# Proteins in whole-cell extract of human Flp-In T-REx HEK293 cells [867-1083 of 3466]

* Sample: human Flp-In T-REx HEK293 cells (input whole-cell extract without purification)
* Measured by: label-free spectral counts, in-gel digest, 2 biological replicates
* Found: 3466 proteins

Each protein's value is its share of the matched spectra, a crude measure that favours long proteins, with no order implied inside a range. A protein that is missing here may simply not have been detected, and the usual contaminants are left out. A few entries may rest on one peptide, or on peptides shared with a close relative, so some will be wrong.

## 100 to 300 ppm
Acetyl-CoA acetyltransferase, cytosolic (ACAT2) [Q9BWD1]; Long-chain-fatty-acid--CoA ligase 4 (ACSL4) [O60488]; Alpha-actinin-3 (ACTN3) [Q08043]; Beta-centractin (ACTR1B) [P42025]; Actin-related protein 2 (ACTR2) [P61160]; Mitochondrial inner membrane m-AAA protease component AFG3L2 (AFG3L2) [Q9Y4W6]; Acylglycerol kinase, mitochondrial (AGK) [Q53H12]; S-adenosylhomocysteine hydrolase-like protein 1 (AHCYL1) [O43865]; Adenosylhomocysteinase 3 (AHCYL2) [Q96HN2]; Neuroblast differentiation-associated protein AHNAK (AHNAK) [Q09666]; Aminoacyl tRNA synthase complex-interacting multifunctional protein 1 (AIMP1) [Q12904]; Mitochondrial 10-formyltetrahydrofolate dehydrogenase (ALDH1L2) [Q3SY69].
Acidic leucine-rich nuclear phosphoprotein 32 family member A (ANP32A) [P39687]; AP-2 complex subunit mu (AP2M1) [Q96CW1]; Acylamino-acid-releasing enzyme (APEH) [P13798]; Adipocyte plasma membrane-associated protein (APMAP) [Q9HDC9]; Adenine phosphoribosyltransferase (APRT) [P07741]; RNA helicase aquarius (AQR) [O60306]; Rho GDP-dissociation inhibitor 1 (ARHGDIA) [P52565]; Actin-related protein 2/3 complex subunit 1A (ARPC1A) [Q92747]; Actin-related protein 2/3 complex subunit 2 (ARPC2) [O15144]; ATPase family AAA domain-containing protein 3B (ATAD3B) [Q5T9A4]; Potassium-transporting ATPase alpha chain 2 (ATP12A) [P54707]; Sodium/potassium-transporting ATPase subunit beta-3 (ATP1B3) [P54709].
ATP synthase F(1) complex subunit gamma, mitochondrial (ATP5F1C) [P36542]; ATP synthase peripheral stalk subunit b, mitochondrial (ATP5PB) [P24539]; ATP synthase peripheral stalk subunit OSCP, mitochondrial (ATP5PO) [P48047]; V-type proton ATPase subunit B, brain isoform (ATP6V1B2) [P21281]; Biliverdin reductase A (BLVRA) [P53004]; 3'(2'),5'-bisphosphate nucleotidase 1 (BPNT1) [O95861]; Nucleosome-remodeling factor subunit BPTF (BPTF) [Q12830]; eIF5-mimic protein 1 (BZW2) [Q9Y6E2]; Complement component 1 Q subcomponent-binding protein, mitochondrial (C1QBP) [Q07021]; F-actin-capping protein subunit alpha-1 (CAPZA1) [P52907]; Hsp90 co-chaperone Cdc37 (CDC37) [Q16543]; Cell division control protein 42 homolog (CDC42) [P60953].
Cyclin-dependent kinase 1 (CDK1) [P06493]; Cyclin-dependent kinase 11A (CDK11A) [Q9UQ88]; Cyclin-dependent kinase 11B (CDK11B) [P21127]; Chloride intracellular channel protein 1 (CLIC1) [O00299]; Cap-specific mRNA (nucleoside-2'-O-)-methyltransferase 1 (CMTR1) [Q8N1G2]; COP9 signalosome complex subunit 2 (COPS2) [P61201]; COP9 signalosome complex subunit 4 (COPS4) [Q9BT78]; Copine-1 (CPNE1) [Q99829]; Cleavage and polyadenylation specificity factor subunit 7 (CPSF7) [Q8N684]; Carnitine O-palmitoyltransferase 2, mitochondrial (CPT2) [P23786]; Casein kinase II subunit alpha 3 (CSNK2A3) [Q8NEV1]; Catenin alpha-1 (CTNNA1) [P35221].
Catenin beta-1 (CTNNB1) [P35222]; RNA polymerase-associated protein CTR9 homolog (CTR9) [Q6PD62]; Cullin-5 (CUL5) [Q93034]; CWF19-like protein 1 (CWF19L1) [Q69YN2]; Cytochrome c1, heme protein, mitochondrial (CYC1) [P08574]; Pre-mRNA-splicing factor ATP-dependent RNA helicase PRP16 (DHX38) [Q92620]; Dihydrolipoyllysine-residue succinyltransferase component of 2-oxoglutarate dehydrogenase complex, mitochondrial (DLST) [P36957]; DnaJ homolog subfamily A member 1 (DNAJA1) [P31689]; Dipeptidyl peptidase 3 (DPP3) [Q9NY33]; Dihydropyrimidinase-related protein 5 (DPYSL5) [Q9BPU6]; Cytoplasmic dynein 2 heavy chain 1 (DYNC2H1) [Q8NCM8]; Delta(3,5)-Delta(2,4)-dienoyl-CoA isomerase, mitochondrial (ECH1) [Q13011].
EH domain-containing protein 1 (EHD1) [Q9H4M9]; Eukaryotic translation initiation factor 2 subunit 2 (EIF2S2) [P20042]; Eukaryotic translation initiation factor 3 subunit G (EIF3G) [O75821]; Eukaryotic translation initiation factor 3 subunit M (EIF3M) [Q7L2H7]; Eukaryotic translation initiation factor 5 (EIF5) [P55010]; Eukaryotic translation initiation factor 5A-1-like (EIF5AL1) [Q6IS14]; Eukaryotic translation initiation factor 6 (EIF6) [P56537]; Band 4.1-like protein 3 (EPB41L3) [Q9Y2J2]; Epiplakin (EPPK1) [P58107]; Erlin-2 (ERLIN2) [O94905]; Electron transfer flavoprotein subunit beta (ETFB) [P38117]; RNA-binding protein EWS (EWSR1) [Q01844].
Exosome complex component 10 (EXOSC10) [Q01780]; FAS-associated factor 1 (FAF1) [Q9UNN5]; Protein FAM50A (FAM50A) [Q14320]; Fermitin family homolog 2 (FERMT2) [Q96AC1]; GRB10-interacting GYF protein 2 (GIGYF2) [Q6Y7W6]; Glyoxalase domain-containing protein 4 (GLOD4) [Q9HC38]; COP9 signalosome complex subunit 1 (GPS1) [Q13098]; Glutathione reductase, mitochondrial (GSR) [P00390]; Glutathione S-transferase omega-1 (GSTO1) [P78417]; GTP-binding protein 1 (GTPBP1) [O00178]; Histone H2A.Z (H2AZ1) [P0C0S5]; Histone H2A.V (H2AZ2) [Q71UI9].
Histone H3.3 (H3-3A) [P84243]; Histone H3.1 (H3C1) [P68431]; Histone H3.2 (H3C15) [Q71DI3]; HEAT repeat-containing protein 3 (HEATR3) [Q7Z4Q2]; Helicase-like transcription factor (HLTF) [Q14527]; Heterogeneous nuclear ribonucleoprotein D-like (HNRNPDL) [O14979]; Heterogeneous nuclear ribonucleoprotein L-like (HNRNPLL) [Q8WVV9]; Heat shock 70 kDa protein 14 (HSPA14) [Q0VDF9]; Huntingtin (HTT) [P42858]; Isocitrate dehydrogenase [NAD] subunit alpha, mitochondrial (IDH3A) [P50213]; Isochorismatase domain-containing protein 1 (ISOC1) [Q96CN7]; Lysine-specific histone demethylase 1A (KDM1A) [O60341].
Lysine-specific demethylase 3B (KDM3B) [Q7LBC6]; Kinesin-like protein KIF1A (KIF1A) [Q12756]; Kinesin-like protein KIF2A (KIF2A) [O00139]; Importin subunit alpha-5 (KPNA1) [P52294]; Importin subunit alpha-7 (KPNA6) [O60684]; La-related protein 1 (LARP1) [Q6PKG0]; Leucine--tRNA ligase, mitochondrial (LARS2) [Q15031]; Plastin-2 (LCP1) [P13796]; DNA ligase 1 (LIG1) [P18858]; DNA ligase 3 (LIG3) [P49916]; Leucine-rich repeat-containing protein 40 (LRRC40) [Q9H9A6]; Leucine-rich repeat-containing protein 59 (LRRC59) [Q96AG4].
Leucine-rich repeat and WD repeat-containing protein 1 (LRWD1) [Q9UFC0]; Core histone macro-H2A.1 (MACROH2A1) [O75367]; Melanoma-associated antigen D2 (MAGED2) [Q9UNF1]; Mitogen-activated protein kinase 1 (MAPK1) [P28482]; Myristoylated alanine-rich C-kinase substrate (MARCKS) [P29966]; NAD-dependent malic enzyme, mitochondrial (ME2) [P23368]; 3-mercaptopyruvate sulfurtransferase (MPST) [P25325]; Methylthioribose-1-phosphate isomerase (MRI1) [Q9BV20]; Large ribosomal subunit protein mL37 (MRPL37) [Q9BZE1]; S-methyl-5'-thioadenosine phosphorylase (MTAP) [Q13126]; Serine/threonine-protein kinase mTOR (MTOR) [P42345]; Unconventional myosin-Ib (MYO1B) [O43795].
N-acetylneuraminate-9-phosphate synthase (NANS) [Q9NR45]; Nucleosome assembly protein 1-like 4 (NAP1L4) [Q99733]; Condensin-2 complex subunit D3 (NCAPD3) [P42695]; Protein NDRG1 (NDRG1) [Q92597]; NADH dehydrogenase [ubiquinone] iron-sulfur protein 2, mitochondrial (NDUFS2) [O75306]; Cleavage and polyadenylation specificity factor subunit 5 (NUDT21) [O43809]; Nuclear pore complex protein Nup160 (NUP160) [Q12769]; Poly(rC)-binding protein 3 (PCBP3) [P57721]; Prenylcysteine oxidase 1 (PCYOX1) [Q9UHG3]; 2',5'-phosphodiesterase 12 (PDE12) [Q6L8Q7]; Phosphopentomutase (PGM2) [Q96G03]; Plastin-1 (PLS1) [Q14651].
Mitochondrial-processing peptidase subunit beta (PMPCB) [O75439]; Serine/threonine-protein phosphatase 2A catalytic subunit alpha isoform (PPP2CA) [P67775]; Serine/threonine-protein phosphatase 2A catalytic subunit beta isoform (PPP2CB) [P62714]; Serine/threonine-protein phosphatase 2A 65 kDa regulatory subunit A beta isoform (PPP2R1B) [P30154]; Serine/threonine-protein phosphatase 2A 55 kDa regulatory subunit B alpha isoform (PPP2R2A) [P63151]; Serine/threonine-protein phosphatase 5 (PPP5C) [P53041]; Peptidylprolyl isomerase domain and WD repeat-containing protein 1 (PPWD1) [Q96BP3]; cAMP-dependent protein kinase type II-alpha regulatory subunit (PRKAR2A) [P13861]; Ribose-phosphate pyrophosphokinase 3 (PRPS1L1) [P21108]; Phosphoribosyl pyrophosphate synthase-associated protein 2 (PRPSAP2) [O60256]; Proteasome subunit alpha type-1 (PSMA1) [P25786]; Proteasome subunit alpha type-2 (PSMA2) [P25787].
Proteasome subunit alpha type-3 (PSMA3) [P25788]; Proteasome subunit alpha type-4 (PSMA4) [P25789]; Proteasome subunit alpha type-5 (PSMA5) [P28066]; Proteasome subunit alpha type-6 (PSMA6) [P60900]; Proteasome subunit beta type-1 (PSMB1) [P20618]; Tyrosine-protein phosphatase non-receptor type 1 (PTPN1) [P18031]; Pumilio homolog 1 (PUM1) [Q14671]; Pyrroline-5-carboxylate reductase 2 (PYCR2) [Q96C36]; Rab3 GTPase-activating protein non-catalytic subunit (RAB3GAP2) [Q9H2M9]; Ras-related protein Rab-7a (RAB7A) [P51149]; UV excision repair protein RAD23 homolog B (RAD23B) [P54727]; RNA-binding protein Raly (RALY) [Q9UKM9].
RNA-binding protein 10 (RBM10) [P98175]; RNA-binding protein 15 (RBM15) [Q96T37]; RNA-binding protein 4 (RBM4) [Q9BWF3]; RNA binding motif protein, X-linked-like-1 (RBMXL1) [Q96E39]; RANBP2-like and GRIP domain-containing protein 1 (RGPD1) [P0DJD0]; RANBP2-like and GRIP domain-containing protein 2 (RGPD2) [P0DJD1]; RANBP2-like and GRIP domain-containing protein 5/6 (RGPD5) [Q99666]; Transforming protein RhoA (RHOA) [P61586]; E3 ubiquitin-protein ligase BRE1A (RNF20) [Q5VTR2]; Ribonuclease inhibitor (RNH1) [P13489]; Rho-associated protein kinase 2 (ROCK2) [O75116]; Ribosomal RNA processing protein 1 homolog B (RRP1B) [Q14684].
SR-related and CTD-associated factor 4 (SCAF4) [O95104]; Sec1 family domain-containing protein 1 (SCFD1) [Q8WVM8]; Protein transport protein Sec16A (SEC16A) [O15027]; Protein transport protein Sec24B (SEC24B) [O95487]; Septin-6 (SEPTIN6) [Q14141]; Septin-7 (SEPTIN7) [Q16181]; Splicing factor 3A subunit 2 (SF3A2) [Q15428]; Splicing factor 3A subunit 3 (SF3A3) [Q12874]; Serine hydroxymethyltransferase, cytosolic (SHMT1) [P34896]; Tricarboxylate transport protein, mitochondrial (SLC25A1) [P53007]; Electrogenic aspartate/glutamate antiporter SLC25A12, mitochondrial (SLC25A12) [O75746]; ADP/ATP translocase 4 (SLC25A31) [Q9H0C2].
SWI/SNF-related matrix-associated actin-dependent regulator of chromatin subfamily A member 2 (SMARCA2) [P51531]; Small nuclear ribonucleoprotein-associated proteins B and B' (SNRPB) [P14678]; Small nuclear ribonucleoprotein-associated protein N (SNRPN) [P63162]; SNW domain-containing protein 1 (SNW1) [Q13573]; Sorting nexin-6 (SNX6) [Q9UNH7]; Spectrin beta chain, erythrocytic (SPTB) [P11277]; Signal recognition particle subunit SRP54 (SRP54) [P61011]; Serine/arginine-rich splicing factor 6 (SRSF6) [Q13247]; Single-stranded DNA-binding protein, mitochondrial (SSBP1) [Q04837]; Putative protein FAM10A5 (ST13P5) [Q8NFI4]; Protein SGT1 homolog (SUGT1) [Q9Y2Z0]; ATP-dependent RNA helicase SUPV3L1, mitochondrial (SUPV3L1) [Q8IYB8].
Surfeit locus protein 4 (SURF4) [O15260]; TAR DNA-binding protein 43 (TARDBP) [Q13148]; Threonine--tRNA ligase, mitochondrial (TARS2) [Q9BW92]; Tubulin-specific chaperone D (TBCD) [Q9BTW9]; FAST kinase domain-containing protein 4 (TBRG4) [Q969Z0]; Transducin-like enhancer protein 4 (TLE4) [Q04727]; Mitochondrial import receptor subunit TOM70 (TOMM70) [O94826]; E3 ubiquitin-protein ligase TRIM33 (TRIM33) [Q9UPN9]; tRNA (guanine(26)-N(2))-dimethyltransferase (TRMT1) [Q9NXH9]; tRNA methyltransferase 10 homolog C (TRMT10C) [Q7L0Y3]; Elongation factor Ts, mitochondrial (TSFM) [P43897]; Translin (TSN) [Q15631].
Twinfilin-1 (TWF1) [Q12792]; Thioredoxin domain-containing protein 5 (TXNDC5) [Q8NBS9]; Ubiquitin carboxyl-terminal hydrolase isozyme L1 (UCHL1) [P09936]; Protein unc-45 homolog A (UNC45A) [Q9H3U1]; Protein virilizer homolog (VIRMA) [Q69YN4]; Methylosome protein WDR77 (WDR77) [Q9BQA1]; Xaa-Pro aminopeptidase 1 (XPNPEP1) [Q9NQW7]; Synaptobrevin homolog YKT6 (YKT6) [O15498]; Zinc finger CCCH domain-containing protein 11A (ZC3H11A) [O75152]; Zinc finger CCCH-type antiviral protein 1 (ZC3HAV1) [Q7Z2W4]; Zinc finger C3HC-type protein 1 (ZC3HC1) [Q86WB0]; DBIRD complex subunit ZNF326 (ZNF326) [Q5BKZ1].
Zyxin (ZYX) [Q15942].